A0A480HNU1 Collagen alpha-1(XVIII) chain isoform 2 preproprotein in Sus scrofa

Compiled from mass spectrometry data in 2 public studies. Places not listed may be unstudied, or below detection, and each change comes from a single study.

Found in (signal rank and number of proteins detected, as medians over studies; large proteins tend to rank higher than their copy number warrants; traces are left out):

  artery | no. 290 of 2100 (1 study)
  pituitary gland | no. 2400 of 6400 (1 study)

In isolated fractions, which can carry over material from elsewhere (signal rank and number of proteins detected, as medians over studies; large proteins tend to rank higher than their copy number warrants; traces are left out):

  artery, decellularized extracellular matrix | no. 480 of 2400 (1 study)